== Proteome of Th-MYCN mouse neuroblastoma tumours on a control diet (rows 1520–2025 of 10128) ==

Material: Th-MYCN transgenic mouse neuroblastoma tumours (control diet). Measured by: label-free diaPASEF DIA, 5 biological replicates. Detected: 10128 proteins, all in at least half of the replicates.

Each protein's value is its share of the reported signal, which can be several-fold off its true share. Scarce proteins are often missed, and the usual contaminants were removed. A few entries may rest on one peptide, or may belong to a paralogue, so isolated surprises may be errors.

Hdac1 [O09106]  78 ppm
Dpm1 [O70152]  78 ppm
Ddx18 [Q8K363]  78 ppm
Kif21a [Q9QXL2]  78 ppm
Apoa2 [P09813]  78 ppm
Ddx27 [Q921N6]  78 ppm
Pcca [Q91ZA3]  78 ppm
Ampd2 [Q9DBT5]  78 ppm
Ndufb8 [Q9D6J5]  78 ppm
Hdlbp [Q8VDJ3]  78 ppm
Hagh [Q99KB8]  78 ppm
mt-Co3 [P00416]  77 ppm
Ubxn7 [Q6P5G6]  77 ppm
Dcaf7 [P61963]  77 ppm
Eif2b5 [Q8CHW4]  77 ppm
Ap1b1 [O35643]  77 ppm
Calb2 [Q08331]  77 ppm
Lyn [P25911]  77 ppm
Acaa1a [Q921H8]  77 ppm
F13a1 [Q8BH61]  77 ppm
Ltn1 [Q6A009]  77 ppm
Ftsj3 [Q9DBE9]  77 ppm
Spag7 [Q7TNE3]  77 ppm
Raver1 [Q9CW46]  77 ppm
Chchd3 [Q9CRB9]  77 ppm
Lman1 [Q9D0F3]  77 ppm
Epb42 [P49222]  77 ppm
Nup62 [Q63850]  77 ppm
Ambp [Q07456]  77 ppm
Gpx3 [P46412]  77 ppm
Mphosph8 [Q3TYA6]  77 ppm
Ncdn [Q9Z0E0]  77 ppm
Ufm1 [P61961]  76 ppm
Pmpcb [Q9CXT8]  76 ppm
Qki [Q9QYS9]  76 ppm
Naa25 [Q8BWZ3]  76 ppm
Snx12 [Q3TGS7]  76 ppm
Myo5a [Q99104]  76 ppm
Mtatp8 [P03930]  76 ppm
Cntrl [A2AL36]  76 ppm
Nhp2 [Q9CRB2]  76 ppm
Ncbp1 [Q3UYV9]  76 ppm
Gnai3 [Q9DC51]  76 ppm
Iws1 [Q8C1D8]  76 ppm
Ddi2 [A2ADY9]  76 ppm
Pld3 [O35405]  76 ppm
Gfm1 [Q8K0D5]  76 ppm
Nol6 [Q8R5K4]  76 ppm
Prrc2c [Q3TLH4]  76 ppm
Plaa [P27612]  75 ppm
Tspan6 [Q99L96]  75 ppm
Srpk2 [O54781]  75 ppm
Etfdh [Q921G7]  75 ppm
Pold1 [P52431]  75 ppm
Dhx30 [Q99PU8]  75 ppm
Nudt10/Nudt11 [P0C027]  75 ppm
Nup205 [B9EJ54]  75 ppm
Phf5a [P83870]  75 ppm
Cdh2 [P15116]  75 ppm
Phox2a [Q62066]  75 ppm
Fhl1 [A2AEX8]  75 ppm
Cpne8 [Q9DC53]  75 ppm
Nxf1 [Q99JX7]  75 ppm
Trappc3 [O55013]  75 ppm
Spcs1 [A0A2I3BRW0]  75 ppm
Naxe [Q8K4Z3]  75 ppm
Ddt [O35215]  75 ppm
Nol9 [Q3TZX8]  75 ppm
Ube2o [Q6ZPJ3]  75 ppm
Hsd17b4 [P51660]  74 ppm
Ppp2r5d [Q7TNL5]  74 ppm
Mrpl37 [Q921S7]  74 ppm
Cstf2 [Q8BIQ5]  74 ppm
Myh2 [G3UW82]  74 ppm
Mb [P04247]  74 ppm
H2-K1 [P01901]  74 ppm
Ssr3 [Q9DCF9]  74 ppm
Brix1 [Q9DCA5]  74 ppm
Aaas [P58742]  74 ppm
Gdpd1 [Q9CRY7]  74 ppm
Dhx36 [Q8VHK9]  74 ppm
Tfap2b [Q61313]  74 ppm
H2-Q10 [P01898]  74 ppm
Ryr2 [E9Q401]  74 ppm
Col18a1 [P39061]  74 ppm
Efhd2 [Q8C845]  74 ppm
Dusp9 [Q7TNL7]  73 ppm
Srp54 [P14576]  73 ppm
Mob1b [Q8BPB0]  73 ppm
Dnajc2 [P54103]  73 ppm
Tmx1 [Q8VBT0]  73 ppm
Nutf2 [P61971]  73 ppm
Esyt1 [Q3U7R1]  73 ppm
Rhag [Q9QUT0]  73 ppm
Trappc4 [Q9ES56]  73 ppm
Nploc4 [P60670]  73 ppm
Praf2 [Q9JIG8]  73 ppm
Impa2 [Q91UZ5]  73 ppm
Ppp1r8 [Q8R3G1]  73 ppm
Lin7a [Q8JZS0]  73 ppm
Rbm17 [Q8JZX4]  73 ppm
Cnot7 [Q60809]  73 ppm
Dap3 [Q9ER88]  73 ppm
Cox5a [P12787]  72 ppm
Pdcd6 [P12815]  72 ppm
Ntmt1 [Q8R2U4]  72 ppm
Naa10 [Q9QY36]  72 ppm
Ahcyl2 [F8WGT1]  72 ppm
Aarsd1 [Q3THG9]  72 ppm
Apcs [P12246]  72 ppm
Ddx47 [Q9CWX9]  72 ppm
Timm13 [P62075]  72 ppm
Adnp [Q9Z103]  72 ppm
Lyz2 [P08905]  72 ppm
Ykt6 [Q9CQW1]  72 ppm
Pals2 [Q9JLB0]  72 ppm
Ermp1 [Q3UVK0]  71 ppm
Smu1 [Q3UKJ7]  71 ppm
Napg [Q9CWZ7]  71 ppm
Ak3 [Q9WTP7]  71 ppm
Wdr18 [Q4VBE8]  71 ppm
Msi2 [Q920Q6]  71 ppm
Tmem33 [Q9CR67]  71 ppm
Pbk [Q9JJ78]  71 ppm
Smndc1 [Q8BGT7]  71 ppm
Vps26b [Q8C0E2]  71 ppm
Atg3 [Q9CPX6]  71 ppm
Ddx46 [Q569Z5]  71 ppm
Nudcd1 [Q6PIP5]  71 ppm
Tm9sf2 [P58021]  71 ppm
Spcs3 [Q6ZWQ7]  71 ppm
Rprd1b [Q9CSU0]  71 ppm
Scfd1 [Q8BRF7]  71 ppm
Csnk2b [P67871]  71 ppm
Pccb [Q99MN9]  71 ppm
Ndufb7 [Q9CR61]  71 ppm
Ctr9 [Q62018]  71 ppm
Wdr3 [Q8BHB4]  70 ppm
Fubp3 [A2AJ72]  70 ppm
Wrnip1 [Q91XU0]  70 ppm
Sri [Q6P069]  70 ppm
Samm50 [Q8BGH2]  70 ppm
Tia1 [P52912]  70 ppm
Crk [Q64010]  70 ppm
Nudt4 [Q8R2U6]  70 ppm
Grb10 [Q60760]  70 ppm
Lama4 [P97927]  70 ppm
Ncoa5 [Q91W39]  70 ppm
Prpsap1 [B1AT82]  70 ppm
Xpnpep1 [Q3UE92]  70 ppm
Ap3b2 [Q9JME5]  70 ppm
Imp4 [Q8VHZ7]  70 ppm
Xrcc5 [P27641]  70 ppm
Cd68 [P31996]  70 ppm
Sdhd [Q9CXV1]  70 ppm
Prpf6 [Q91YR7]  70 ppm
Glyr1 [D3YYT1]  69 ppm
Vps29 [Q9QZ88]  69 ppm
Idi1 [P58044]  69 ppm
Usp39 [Q3TIX9]  69 ppm
Ighm [P01872]  69 ppm
Ufd1 [P70362]  69 ppm
Ndufa5 [Q9CPP6]  69 ppm
Ufc1 [Q9CR09]  69 ppm
Grb2 [Q60631]  69 ppm
Dhfr [P00375]  69 ppm
Lsm14a [Q8K2F8]  69 ppm
Fto [Q8BGW1]  69 ppm
Wdr5 [P61965]  69 ppm
Mydgf [Q9CPT4]  69 ppm
Ccar1 [Q8CH18]  69 ppm
Snw1 [A0A0B4J1E2]  69 ppm
Mpc1 [P63030]  69 ppm
Rfc2 [Q9WUK4]  69 ppm
Calhm2 [Q8VEC4]  69 ppm
Son [H9KV00]  68 ppm
Hdhd2 [Q3UGR5]  68 ppm
Mogs [Q80UM7]  68 ppm
Phgdh [Q61753]  68 ppm
Larp7 [Q05CL8]  68 ppm
Capn2 [O08529]  68 ppm
Pycr1 [Q922W5]  68 ppm
Inhca [Q9DBD0]  68 ppm
Exosc6 [Q8BTW3]  68 ppm
Dera [Q91YP3]  68 ppm
Lzic [Q8K3C3]  68 ppm
Gm20441 [G3UYJ7]  68 ppm
Apmap [Q9D7N9]  68 ppm
Ube4b [Q9ES00]  68 ppm
Eny2 [Q9JIX0]  68 ppm
Fdps [Q920E5]  68 ppm
Syngr3 [Q8R191]  68 ppm
Snrpc [Q62241]  68 ppm
Armc10 [Q9D0L7]  67 ppm
Hpf1 [Q8CFE2]  67 ppm
Ehd3 [Q9QXY6]  67 ppm
Usp10 [P52479]  67 ppm
Atp6v1g1 [Q9CR51]  67 ppm
Nln [Q91YP2]  67 ppm
Dnaaf5 [B9EJR8]  67 ppm
Nup54 [Q8BTS4]  67 ppm
Huwe1 [Q7TMY8]  67 ppm
Macf1 [B1ARU4]  67 ppm
Aip [O08915]  67 ppm
Pitpnb [P53811]  67 ppm
Rab1a [P62821]  67 ppm
Pwp2 [Q8BU03]  67 ppm
Dync1li2 [Q6PDL0]  67 ppm
Dnm1 [A0A0J9YUE9]  67 ppm
Ap3m1 [Q9JKC8]  67 ppm
Nup153 [E9Q3G8]  67 ppm
Stk24 [Q99KH8]  66 ppm
Dlk1 [Q09163]  66 ppm
Nol11 [Q8BJW5]  66 ppm
Pdhx [Q8BKZ9]  66 ppm
Yes1 [Q04736]  66 ppm
Emc1 [Q8C7X2]  66 ppm
Gfus [P23591]  66 ppm
Nomo1 [Q6GQT9]  66 ppm
Eml4 [A7ISP9]  66 ppm
Swi5 [A0A0A0MQ99]  66 ppm
Trmt2a [E9PUQ7]  66 ppm
Ndufb4 [Q9CQC7]  66 ppm
Cfl2 [P45591]  66 ppm
Znf326 [O88291]  66 ppm
Ppp6r3 [Q922D4]  66 ppm
Anapc2 [Q8BZQ7]  66 ppm
Polr2e [Q80UW8]  66 ppm
Sephs1 [Q8BH69]  66 ppm
Mpdu1 [Q9R0Q9]  66 ppm
Epdr1 [Q99M71]  66 ppm
Polr1c [P52432]  66 ppm
Rab35 [Q6PHN9]  66 ppm
Rab3a [P63011]  66 ppm
Dnajb6 [O54946]  66 ppm
Xrn2 [Q9DBR1]  66 ppm
Dnajb11 [Q99KV1]  66 ppm
Coasy [Q9DBL7]  66 ppm
Nipsnap2 [Q7TMG8]  66 ppm
Aoc3 [O70423]  66 ppm
Cdc16 [Q8R349]  65 ppm
Cdk11b [P24788]  65 ppm
Znf207 [Q9JMD0]  65 ppm
Esf1 [Q3V1V3]  65 ppm
Denr [Q9CQJ6]  65 ppm
Cops8 [Q8VBV7]  65 ppm
Cplx1 [P63040]  65 ppm
Clint1 [Q5SUH6]  65 ppm
Tbc1d15 [Q9CXF4]  65 ppm
Nudt5 [Q9JKX6]  65 ppm
Dhrs1 [Q99L04]  65 ppm
Fabp1 [P12710]  65 ppm
Tubg1 [P83887]  65 ppm
Polr2c [P97760]  65 ppm
Supt5h [O55201]  65 ppm
Lamtor1 [Q9CQ22]  65 ppm
Mrpl49 [Q9CQ40]  65 ppm
Dtymk [P97930]  65 ppm
Vma21 [Q78T54]  65 ppm
Mcam [Q8R2Y2]  65 ppm
Bcl2l13 [P59017]  65 ppm
Asap2 [Q7SIG6]  65 ppm
Mpc2 [Q9D023]  65 ppm
Slc38a4 [Q8R1S9]  65 ppm
Commd2 [Q8BXC6]  64 ppm
Emc6 [Q9CQW0]  64 ppm
Ctbp2 [P56546]  64 ppm
Xpo7 [Q9EPK7]  64 ppm
Elac2 [Q80Y81]  64 ppm
Hibadh [Q99L13]  64 ppm
Gclc [P97494]  64 ppm
Ugp2 [Q91ZJ5]  64 ppm
Strn4 [P58404]  64 ppm
Sncb [Q91ZZ3]  64 ppm
Stt3b [Q3TDQ1]  64 ppm
Chmp4b [Q9D8B3]  64 ppm
Adprh [P54923]  64 ppm
Apoh [Q01339]  64 ppm
Ampd3 [O08739]  64 ppm
Utp15 [Q8C7V3]  64 ppm
Atr [E9QPK4]  64 ppm
Rpp30 [O88796]  64 ppm
Pdcd11 [Q6NS46]  63 ppm
Arpc5 [Q9CPW4]  63 ppm
Wscd1 [Q80XH4]  63 ppm, seen in 4 of 5
Kifc1 [Q9QWT9]  63 ppm
Cox7c [P17665]  63 ppm
Ergic1 [Q9DC16]  63 ppm
Timeless [Q9R1X4]  63 ppm
Ndufa12 [Q7TMF3]  63 ppm
Dpysl3 [E9PWE8]  63 ppm
Nhsl2 [B1AXH1]  63 ppm
Brd4 [Q9ESU6]  63 ppm
Gabarapl2 [P60521]  63 ppm
Xrcc6 [A0A0R4J187]  63 ppm
Usp47 [Q8BY87]  63 ppm
Atp6v1c1 [Q9Z1G3]  63 ppm
Mtx1 [P47802]  63 ppm
Hgh1 [Q8C3I8]  63 ppm
Cox7a2l [Q61387]  63 ppm
Dynlrb1 [P62627]  63 ppm
Ppil1 [Q9D0W5]  63 ppm
Wdr6 [Q99ME2]  63 ppm
Pwp1 [Q99LL5]  63 ppm
Gpsm1 [Q6IR34]  63 ppm
Vwa5a [Q99KC8]  63 ppm
Ppm1a [P49443]  63 ppm
Pura [P42669]  63 ppm
Txndc12 [Q9CQU0]  63 ppm
Ube3c [Q80U95]  63 ppm
Cavin1 [O54724]  63 ppm
Mrpl28 [Q9D1B9]  63 ppm
Nup155 [Q99P88]  63 ppm
Setd7 [Q8VHL1]  63 ppm
Wbp2 [P97765]  63 ppm
FAM120A [Q6A0A9]  63 ppm
Plp2 [Q9R1Q7]  62 ppm
Dr1 [Q91WV0]  62 ppm
Paf1 [Q8K2T8]  62 ppm
Nup214 [Q80U93]  62 ppm
Csnk2a2 [O54833]  62 ppm
Fbln5 [Q9WVH9]  62 ppm
Itpa [Q9D892]  62 ppm
Maged2 [Q9ER67]  62 ppm
Abr [A0A571BG95]  62 ppm
Pcbp3 [P57722]  62 ppm
Nup98 [A0A1B0GSX7]  62 ppm
Rpa2 [Q62193]  62 ppm
Aldob [Q91Y97]  62 ppm
Fkbp11 [Q9D1M7]  62 ppm
Cartpt [P56388]  62 ppm
Cpd [O89001]  62 ppm
Pacsin2 [Q9WVE8]  62 ppm
Prkar2b [P31324]  62 ppm
Gapvd1 [Q6PAR5]  62 ppm
Dhcr7 [O88455]  62 ppm
Me1 [P06801]  62 ppm
Cul4b [A2A432]  61 ppm
Ebna1bp2 [Q9D903]  61 ppm
Slc25a13 [Q9QXX4]  61 ppm
Tiprl [Q8BH58]  61 ppm
Itih1 [Q61702]  61 ppm
Mettl26 [Q9DCS2]  61 ppm
Nfasc [Q810U3]  61 ppm
Dip2b [Q3UH60]  61 ppm
Fkbp5 [Q64378]  61 ppm
Mecr [Q9DCS3]  61 ppm
Atp6v1d [P57746]  61 ppm
Mtx2 [O88441]  61 ppm
Morf4l2 [Q9R0Q4]  61 ppm
Tmem97 [Q8VD00]  61 ppm
Crip2 [Q9DCT8]  61 ppm
Rer1 [Q9CQU3]  61 ppm
Dctn3 [Q9Z0Y1]  61 ppm
Mrpl18 [Q9CQL5]  61 ppm
Colgalt1 [Q8K297]  61 ppm
Cyth2 [P63034]  61 ppm
Pus1 [Q9WU56]  61 ppm
Rpl37a [P61514]  61 ppm
Pgam5 [Q8BX10]  61 ppm
Sdad1 [Q80UZ2]  61 ppm
Apool [Q78IK4]  61 ppm
Prkaca [P05132]  61 ppm
Acbd3 [Q8BMP6]  61 ppm
Ccdc32 [Q3UHY7]  61 ppm
Wiz [F6ZBR8]  61 ppm
Rbm15b [Q6PHZ5]  61 ppm
Slc25a22 [Q9D6M3]  61 ppm
Ddx23 [D3Z0M9]  61 ppm
Cyfip1 [Q7TMB8]  60 ppm
Rbm10 [Q99KG3]  60 ppm
Psmg3 [Q9CZH3]  60 ppm
Sf3b4 [Q8QZY9]  60 ppm
Psme2 [P97372]  60 ppm
Fbn1 [Q61554]  60 ppm
Ubr7 [Q8BU04]  60 ppm
Letm1 [Q9Z2I0]  60 ppm
Gphn [A0JNY3]  60 ppm
Map4 [P27546]  60 ppm
Clip1 [Q922J3]  60 ppm
Myo1b [P46735]  60 ppm
Rfc5 [Q9D0F6]  60 ppm
Srprb [P47758]  60 ppm
Txndc9 [Q9CQ79]  60 ppm
Clpp [O88696]  60 ppm
Gfpt1 [P47856]  60 ppm
Npl [Q9DCJ9]  60 ppm
Hcls1 [P49710]  60 ppm
Uck2 [Q99PM9]  60 ppm
Nle1 [Q8VEJ4]  60 ppm
Gclm [O09172]  60 ppm
Fkbp8 [O35465]  60 ppm
Atp6v1e1 [P50518]  60 ppm
Ech1 [O35459]  60 ppm
Mrpl45 [Q9D0Q7]  59 ppm
Chsy1 [Q6ZQ11]  59 ppm
Gtf2f2 [Q8R0A0]  59 ppm
Nup37 [Q9CWU9]  59 ppm
Sec23b [Q9D662]  59 ppm
Btf3l4 [Q9CQH7]  59 ppm
Septin3 [Q9Z1S5]  59 ppm
Azgp1 [Q64726]  59 ppm
Ubr4 [A2AN08]  59 ppm
Sart3 [Q9JLI8]  59 ppm
Rbp1 [Q00915]  59 ppm
Mri1 [Q9CQT1]  59 ppm
Ppp4r3a [E9Q481]  59 ppm
Cebpz [P53569]  59 ppm
Gss [P51855]  59 ppm
Scaf4 [Q7TSH6]  59 ppm
Sec23ip [G3X928]  59 ppm
Gemin5 [Q8BX17]  59 ppm
Postn [Q62009]  59 ppm
Ociad1 [Q9CRD0]  59 ppm
Hdgfl3 [Q9JMG7]  59 ppm
Dkc1 [Q9ESX5]  58 ppm
Grsf1 [Q8C5Q4]  58 ppm
Pepd [Q11136]  58 ppm
Ampd1 [Q3V1D3]  58 ppm
Apon [G3X9D6]  58 ppm
Plpbp [Q9Z2Y8]  58 ppm
Suclg2 [Q9Z2I8]  58 ppm
Armc1 [Q9D7A8]  58 ppm
Eps15l1 [Q60902]  58 ppm
Grhpr [Q91Z53]  58 ppm
Rgs14 [P97492]  58 ppm
Smarca2 [Q6DIC0]  58 ppm
Prpf38a [Q4FK66]  58 ppm
Strn [O55106]  58 ppm
Fermt2 [Q8CIB5]  58 ppm
Tmem126a [Q9D8Y1]  58 ppm
Ist1 [Q9CX00]  58 ppm
Grb14 [Q9JLM9]  58 ppm
Gnaq [P21279]  58 ppm
Rnaseh2c [Q9CQ18]  58 ppm
Tsnax [Q9QZE7]  58 ppm
Mrps28 [Q9CY16]  58 ppm
Pycr3 [Q9DCC4]  58 ppm
Igbp1 [Q61249]  57 ppm
M6pr [P24668]  57 ppm
Itsn2 [E9QNG1]  57 ppm
Aco1 [P28271]  57 ppm
Cdipt [Q8VDP6]  57 ppm
Aatf [Q9JKX4]  57 ppm
Cisd2 [Q9CQB5]  57 ppm
Bcas2 [Q9D287]  57 ppm
Capn1 [O35350]  57 ppm
Gstz1 [Q9WVL0]  57 ppm
Ptpn11 [P35235]  57 ppm
Kntc1 [Q8C3Y4]  57 ppm
Mrps23 [Q8VE22]  57 ppm
Slc25a1 [Q8JZU2]  57 ppm
Cmas [Q99KK2]  57 ppm
Rae1 [Q8C570]  57 ppm
Hibch [Q8QZS1]  56 ppm
Stx12 [Q9ER00]  56 ppm
Npc2 [Q9Z0J0]  56 ppm
Cul4a [Q3TCH7]  56 ppm
Rrm2 [P11157]  56 ppm
Plrg1 [Q922V4]  56 ppm
Znf280c [Q6P3Y5]  56 ppm
Ndufs4 [Q9CXZ1]  56 ppm
Kifc5b [E9PUA5]  56 ppm
Tcaf1 [Q8BNE1]  56 ppm
Ccdc124 [Q9D8X2]  56 ppm
Clasp1 [A0A087WRE8]  56 ppm
Commd3 [Q63829]  56 ppm
Adrm1 [Q9JKV1]  56 ppm
Ireb2 [Q811J3]  56 ppm
Ccdc22 [Q9JIG7]  56 ppm
Ogn [Q62000]  56 ppm
Hebp1 [A0A140T8J4]  56 ppm
Supt6h [Q62383]  56 ppm
Itih3 [Q61704]  56 ppm
Flnc [Q8VHX6]  56 ppm
Sgpl1 [Q8R0X7]  56 ppm
Ppp5c [Q60676]  56 ppm
Mrps9 [Q9D7N3]  56 ppm
Bpnt2 [Q80V26]  56 ppm
Slc7a1 [Q09143]  56 ppm
Ctnnb1 [Q02248]  56 ppm
Tmx2 [Q9D710]  56 ppm
Dnajb1 [Q9QYJ3]  56 ppm
Tsen34 [Q8BMZ5]  56 ppm
Hpca [P84075]  55 ppm
Prkar1a [Q9DBC7]  55 ppm
Uqcrq [Q9CQ69]  55 ppm
Ilkap [Q8R0F6]  55 ppm
Gmds [Q8K0C9]  55 ppm
Gtpbp1 [O08582]  55 ppm
Ctnnd1 [P30999]  55 ppm
Asrgl1 [Q8C0M9]  55 ppm
Ncaph [Q8C156]  55 ppm
Cpt2 [P52825]  55 ppm
Nt5c3b [Q3UFY7]  55 ppm
Nudt3 [Q9JI46]  55 ppm
Rnaseh2a [Q9CWY8]  55 ppm
Ptcd3 [Q14C51]  55 ppm
Tmed2 [Q9R0Q3]  55 ppm
Mrps15 [Q9DC71]  55 ppm
Palm [Q9Z0P4]  55 ppm
Bid [P70444]  55 ppm
Grwd1 [Q810D6]  55 ppm
Afg3l2 [Q8JZQ2]  55 ppm
Serping1 [P97290]  55 ppm
Morf4l1 [P60762]  55 ppm